# Sarkosyl-insoluble brain proteins in Alzheimer's disease versus age-matched controls: human angular gyrus, second cohort

Angular gyrus tissue from Alzheimer's disease donors and age-matched controls was extracted with sarkosyl. The detergent-insoluble fraction, which concentrates tau tangles and amyloid-associated aggregates in disease, was analysed by label-free proteomics. Differences therefore reflect how much of each protein partitions into insoluble material, not total tissue levels.

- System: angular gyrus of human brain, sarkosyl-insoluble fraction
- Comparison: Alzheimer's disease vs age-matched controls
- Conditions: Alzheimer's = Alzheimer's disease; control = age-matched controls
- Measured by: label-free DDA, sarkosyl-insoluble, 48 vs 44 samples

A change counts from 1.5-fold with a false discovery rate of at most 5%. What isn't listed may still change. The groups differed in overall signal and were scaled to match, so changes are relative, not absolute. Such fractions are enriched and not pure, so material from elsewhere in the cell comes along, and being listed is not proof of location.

Of 4105 proteins tested, 90 were higher and 82 lower in “Alzheimer's” than in “control”.

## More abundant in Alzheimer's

| Gene | Description | Factor | q |
| --- | --- | --- | --- |
| COL25A1 | Collagen alpha-1(XXV) chain | 4.1-fold | 9e-05 |
| CEMIP | Cell migration-inducing and hyaluronan-binding protein | 3.8-fold | 0.02 |
| MAPT | Microtubule-associated protein tau | 3.8-fold | 2e-17 |
| NAP1L5 | Nucleosome assembly protein 1-like 5 | 3.5-fold | 4e-06 |
| STX19 | Syntaxin-19 | 3.4-fold | 0.02 |
| TBC1D4 | TBC1 domain family member 4 | 3.3-fold | 0.03 |
| SQSTM1 | Sequestosome-1 | 3.2-fold | 4e-06 |
| PTN | Pleiotrophin | 3.1-fold | 0.01 |
| RNPS1 | RNA-binding protein with serine-rich domain 1 | 3-fold | 6e-07 |
| C4B | Complement C4-B | 3-fold | 7e-05 |
| CSRP2 | Cysteine and glycine-rich protein 2 | 2.9-fold | 0.001 |
| CTHRC1 | Collagen triple helix repeat-containing protein 1 | 2.9-fold | 0.0007 |
| MYCBP2 | E3 ubiquitin-protein ligase MYCBP2 | 2.8-fold | 0.01 |
| CD99 | CD99 antigen | 2.7-fold | 0.005 |
| SPOCK1 | Testican-1 | 2.7-fold | 0.0005 |
| LARP4B | La-related protein 4B | 2.6-fold | 0.03 |
| OGT | UDP-N-acetylglucosamine--peptide N-acetylglucosaminyltransferase 110 kDa subunit | 2.5-fold | 0.04 |
| APBA2 | Amyloid-beta A4 precursor protein-binding family A member 2 | 2.5-fold | 0.02 |
| MDK | Midkine | 2.5-fold | 0.006 |
| SMOC1 | SPARC-related modular calcium-binding protein 1 | 2.4-fold | 0.003 |
| FMN1 | Formin-1 | 2.4-fold | 0.04 |
| DDI1 | Protein DDI1 homolog 1 | 2.4-fold | 0.05 |
| GPNMB | Transmembrane glycoprotein NMB | 2.3-fold | 0.001 |
| SDC4 | Syndecan-4 | 2.3-fold | 0.002 |
| NOLC1 | Nucleolar and coiled-body phosphoprotein 1 | 2.3-fold | 0.02 |
| CPZ | Carboxypeptidase Z | 2.3-fold | 0.02 |
| HTRA1 | Serine protease HTRA1 | 2.3-fold | 0.002 |
| CD44 | CD44 antigen | 2.2-fold | 0.002 |
| H1-0 | Histone H1.0 | 2.2-fold | 0.003 |
| MAOB | Amine oxidase [flavin-containing] B | 2.2-fold | 0.0005 |
| APOE | Apolipoprotein E | 2.2-fold | 0.0001 |
| GYG1 | Glycogenin-1 | 2.1-fold | 0.007 |
| GYG2 | Glycogenin-2 | 2.1-fold | 0.008 |
| C4A | Complement C4-A | 2.1-fold | 0.001 |
| ITGB2 | Integrin beta-2 | 2.1-fold | 0.002 |
| F3 | Tissue factor | 2-fold | 0.02 |
| HLA-DRB1 | HLA class II histocompatibility antigen, DRB1 beta chain | 2-fold | 0.03 |
| APCS | Serum amyloid P-component | 1.9-fold | 0.03 |
| SH3TC1 | SH3 domain and tetratricopeptide repeat-containing protein 1 | 1.9-fold | 0.03 |
| NDUFB9 | NADH dehydrogenase [ubiquinone] 1 beta subcomplex subunit 9 | 1.9-fold | 0.03 |
| HP | Haptoglobin | 1.9-fold | 0.004 |
| SRRM2 | Serine/arginine repetitive matrix protein 2 | 1.9-fold | 0.0002 |
| ANXA2 | Annexin A2 | 1.9-fold | 0.01 |
| PNN | Pinin | 1.9-fold | 0.008 |
| S100A6 | Protein S100-A6 | 1.9-fold | 0.008 |
| UBTF | Nucleolar transcription factor 1 | 1.9-fold | 0.03 |
| CUTC | Copper homeostasis protein cutC homolog | 1.8-fold | 0.005 |
| CHMP2A | Charged multivesicular body protein 2a | 1.8-fold | 0.04 |
| FBLN1 | Fibulin-1 | 1.8-fold | 0.003 |
| H3C1 | Histone H3.1 | 1.8-fold | 0.05 |
| SNRNP70 | U1 small nuclear ribonucleoprotein 70 kDa | 1.8-fold | 0.0005 |
| ANXA1 | Annexin A1 | 1.8-fold | 0.001 |
| C1QTNF5 | Complement C1q tumor necrosis factor-related protein 5 | 1.8-fold | 0.005 |
| GGT5 | Glutathione hydrolase 5 proenzyme | 1.8-fold | 0.04 |
| MPO | Myeloperoxidase | 1.8-fold | 0.04 |
| PALM2AKAP2 | PALM2-AKAP2 fusion protein | 1.8-fold | 0.02 |
| PI16 | Peptidase inhibitor 16 | 1.7-fold | 0.02 |
| SPP1 | Osteopontin | 1.7-fold | 0.01 |
| GALM | Galactose mutarotase | 1.7-fold | 0.01 |
| CD109 | CD109 antigen | 1.7-fold | 6e-05 |
| H4C1 | Histone H4 | 1.7-fold | 0.04 |
| AGT | Angiotensinogen | 1.7-fold | 0.009 |
| TTR | Transthyretin | 1.7-fold | 0.04 |
| DKK3 | Dickkopf-related protein 3 | 1.7-fold | 0.01 |
| NRXN1 | Neurexin-1 | 1.7-fold | 0.0002 |
| C3 | Complement C3 | 1.7-fold | 0.002 |
| SNRPE | Small nuclear ribonucleoprotein E | 1.7-fold | 0.02 |
| EMILIN1 | EMILIN-1 | 1.6-fold | 0.007 |
| NSD1 | Histone-lysine N-methyltransferase, H3 lysine-36 specific | 1.6-fold | 0.04 |
| FGA | Fibrinogen alpha chain | 1.6-fold | 0.03 |
| ANXA4 | Annexin A4 | 1.6-fold | 0.003 |
| AHNAK | Neuroblast differentiation-associated protein AHNAK | 1.6-fold | 1e-05 |
| CEP63 | Centrosomal protein of 63 kDa | 1.6-fold | 0.04 |
| SOD3 | Extracellular superoxide dismutase [Cu-Zn] | 1.6-fold | 0.0004 |
| TGFBI | Transforming growth factor-beta-induced protein ig-h3 | 1.6-fold | 0.008 |
| MYH7B | Myosin-7B | 1.6-fold | 0.003 |
| LHPP | Phospholysine phosphohistidine inorganic pyrophosphate phosphatase | 1.6-fold | 0.02 |
| CTSH | Pro-cathepsin H | 1.6-fold | 0.03 |
| GPC1 | Glypican-1 | 1.6-fold | 0.009 |
| RPL10 | Large ribosomal subunit protein uL16 | 1.6-fold | 0.03 |
| FABP5 | Fatty acid-binding protein 5 | 1.6-fold | 0.004 |
| FBP1 | Fructose-1,6-bisphosphatase 1 | 1.6-fold | 0.02 |
| AQP4 | Aquaporin-4 | 1.6-fold | 0.03 |
| HSPB1 | Heat shock protein beta-1 | 1.6-fold | 0.03 |
| SNRPD1 | Small nuclear ribonucleoprotein Sm D1 | 1.5-fold | 0.02 |
| SNRPD2 | Small nuclear ribonucleoprotein Sm D2 | 1.5-fold | 0.01 |
| CTSZ | Cathepsin Z | 1.5-fold | 0.03 |
| CAPN5 | Calpain-5 | 1.5-fold | 0.04 |
| APP | Amyloid-beta precursor protein | 1.5-fold | 0.005 |
| PLIN4 | Perilipin-4 | 1.5-fold | 0.004 |

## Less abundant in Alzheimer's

| Gene name | Name | Factor | q |
| --- | --- | --- | --- |
| HMGN1 | Non-histone chromosomal protein HMG-14 | 4.7-fold | 0.004 |
| FKBP15 | FK506-binding protein 15 | 3.1-fold | 0.03 |
| DIP2A | Disco-interacting protein 2 homolog A | 3.1-fold | 0.04 |
| DNHD1 | Dynein heavy chain domain-containing protein 1 | 3.1-fold | 0.02 |
| CELSR3 | Cadherin EGF LAG seven-pass G-type receptor 3 | 2.6-fold | 0.03 |
| DLAT | Dihydrolipoyllysine-residue acetyltransferase component of pyruvate dehydrogenase complex, mitochondrial | 2.4-fold | 0.0002 |
| LYPLAL1 | Lysophospholipase-like protein 1 | 2.2-fold | 0.001 |
| HNRNPA3 | Heterogeneous nuclear ribonucleoprotein A3 | 2.1-fold | 0.002 |
| DUSP3 | Dual specificity protein phosphatase 3 | 2.1-fold | 0.01 |
| CORO1A | Coronin-1A | 2.1-fold | 9e-05 |
| PHYHIPL | Phytanoyl-CoA hydroxylase-interacting protein-like | 2.1-fold | 4e-05 |
| YWHAB | 14-3-3 protein beta/alpha | 2-fold | 0.0004 |
| RAB3GAP2 | Rab3 GTPase-activating protein non-catalytic subunit | 2-fold | 0.03 |
| STXBP1 | Syntaxin-binding protein 1 | 1.9-fold | 0.0002 |
| YWHAG | 14-3-3 protein gamma | 1.9-fold | 0.005 |
| XYLB | Xylulose kinase | 1.9-fold | 0.03 |
| A0A0B4J2D5 | Putative glutamine amidotransferase-like class 1 domain-containing protein 3B, mitochondrial | 1.8-fold | 0.01 |
| HNRNPA2B1 | Heterogeneous nuclear ribonucleoproteins A2/B1 | 1.8-fold | 0.004 |
| ARPC5L | Actin-related protein 2/3 complex subunit 5-like protein | 1.8-fold | 0.002 |
| OTUB1 | Ubiquitin thioesterase OTUB1 | 1.8-fold | 0.02 |
| PTPA | Serine/threonine-protein phosphatase 2A activator | 1.8-fold | 0.0001 |
| SYNJ1 | Synaptojanin-1 | 1.8-fold | 7e-07 |
| EPB41L3 | Band 4.1-like protein 3 | 1.8-fold | 6e-06 |
| ABI2 | Abl interactor 2 | 1.8-fold | 0.02 |
| DMTN | Dematin | 1.8-fold | 0.0004 |
| YWHAH | 14-3-3 protein eta | 1.8-fold | 0.002 |
| NIT1 | Deaminated glutathione amidase | 1.8-fold | 0.0008 |
| FARSB | Phenylalanine--tRNA ligase beta subunit | 1.8-fold | 0.0007 |
| HAPLN4 | Hyaluronan and proteoglycan link protein 4 | 1.8-fold | 0.004 |
| PPP2R2A | Serine/threonine-protein phosphatase 2A 55 kDa regulatory subunit B alpha isoform | 1.8-fold | 0.008 |
| TUBB2A | Tubulin beta-2A chain | 1.8-fold | 0.01 |
| SH3GLB2 | Endophilin-B2 | 1.8-fold | 0.003 |
| PRMT1 | Protein arginine N-methyltransferase 1 | 1.8-fold | 0.02 |
| PDXK | Pyridoxal kinase | 1.7-fold | 0.03 |
| DBN1 | Drebrin | 1.7-fold | 0.004 |
| PRPF19 | Pre-mRNA-processing factor 19 | 1.7-fold | 0.006 |
| PDHB | Pyruvate dehydrogenase E1 component subunit beta, mitochondrial | 1.7-fold | 0.002 |
| ATP6AP1 | V-type proton ATPase subunit S1 | 1.7-fold | 0.01 |
| PPP2R1A | Serine/threonine-protein phosphatase 2A 65 kDa regulatory subunit A alpha isoform | 1.7-fold | 0.02 |
| PREP | Prolyl endopeptidase | 1.7-fold | 6e-05 |
| HNRNPA1 | Heterogeneous nuclear ribonucleoprotein A1 | 1.7-fold | 0.01 |
| EEF1G | Elongation factor 1-gamma | 1.7-fold | 0.001 |
| NIPSNAP1 | Protein NipSnap homolog 1 | 1.7-fold | 0.002 |
| DNM1L | Dynamin-1-like protein | 1.7-fold | 0.05 |
| PLCB1 | 1-phosphatidylinositol 4,5-bisphosphate phosphodiesterase beta-1 | 1.7-fold | 6e-10 |
| TFCP2 | Alpha-globin transcription factor CP2 | 1.7-fold | 0.05 |
| RAP1GDS1 | Rap1 GTPase-GDP dissociation stimulator 1 | 1.7-fold | 0.005 |
| CKB | Creatine kinase B-type | 1.7-fold | 0.02 |
| ISCU | Iron-sulfur cluster assembly enzyme ISCU | 1.6-fold | 0.03 |
| SEPTIN5 | Septin-5 | 1.6-fold | 0.0004 |
| ATIC | Bifunctional purine biosynthesis protein ATIC | 1.6-fold | 0.007 |
| UCHL1 | Ubiquitin carboxyl-terminal hydrolase isozyme L1 | 1.6-fold | 0.004 |
| ATP6V0A1 | V-type proton ATPase 116 kDa subunit a 1 | 1.6-fold | 0.01 |
| FASN | Fatty acid synthase | 1.6-fold | 0.01 |
| VARS1 | Valine--tRNA ligase | 1.6-fold | 0.01 |
| OSBPL1A | Oxysterol-binding protein-related protein 1 | 1.6-fold | 0.02 |
| SYP | Synaptophysin | 1.6-fold | 0.007 |
| NADSYN1 | Glutamine-dependent NAD(+) synthetase | 1.6-fold | 0.05 |
| PDHX | Pyruvate dehydrogenase protein X component, mitochondrial | 1.6-fold | 0.02 |
| USP14 | Ubiquitin carboxyl-terminal hydrolase 14 | 1.6-fold | 0.05 |
| WBP2 | WW domain-binding protein 2 | 1.6-fold | 0.01 |
| GANAB | Neutral alpha-glucosidase AB | 1.6-fold | 0.02 |
| SV2A | Synaptic vesicle glycoprotein 2A | 1.6-fold | 0.02 |
| PAK1 | Serine/threonine-protein kinase PAK 1 | 1.6-fold | 5e-05 |
| PDHA1 | Pyruvate dehydrogenase E1 component subunit alpha, somatic form, mitochondrial | 1.6-fold | 0.0002 |
| SRSF11 | Serine/arginine-rich splicing factor 11 | 1.6-fold | 0.03 |
| HARS1 | Histidine--tRNA ligase, cytoplasmic | 1.6-fold | 0.001 |
| OXCT1 | Succinyl-CoA:3-ketoacid coenzyme A transferase 1, mitochondrial | 1.6-fold | 0.003 |
| CUL2 | Cullin-2 | 1.5-fold | 0.004 |
| MAP2 | Microtubule-associated protein 2 | 1.5-fold | 0.003 |
| GPI | Glucose-6-phosphate isomerase | 1.5-fold | 0.004 |
| USP7 | Ubiquitin carboxyl-terminal hydrolase 7 | 1.5-fold | 0.006 |
| SNAP91 | Clathrin coat assembly protein AP180 | 1.5-fold | 0.009 |
| CRAT | Carnitine O-acetyltransferase | 1.5-fold | 0.004 |
| PSPC1 | Paraspeckle component 1 | 1.5-fold | 0.02 |
| NCKAP1 | Nck-associated protein 1 | 1.5-fold | 0.0002 |
| OXR1 | Oxidation resistance protein 1 | 1.5-fold | 0.001 |
| ATP6V1H | V-type proton ATPase subunit H | 1.5-fold | 0.0004 |
| SGIP1 | SH3-containing GRB2-like protein 3-interacting protein 1 | 1.5-fold | 0.003 |
| GCA | Grancalcin | 1.5-fold | 0.01 |
| DNAJC6 | Auxilin | 1.5-fold | 0.01 |
| CLTC | Clathrin heavy chain 1 | 1.5-fold | 4e-05 |

Tau (MAPT), the autophagy receptor SQSTM1/p62 and amyloid precursor protein are higher in Alzheimer's samples. So are plaque-associated matrix proteins such as midkine, pleiotrophin, SMOC1 and testican-1, along with complement C4 and GPNMB, which is expressed by activated microglia. Lower proteins include several 14-3-3 isoforms and presynaptic proteins such as STXBP1 and synaptojanin-1, consistent with synaptic loss.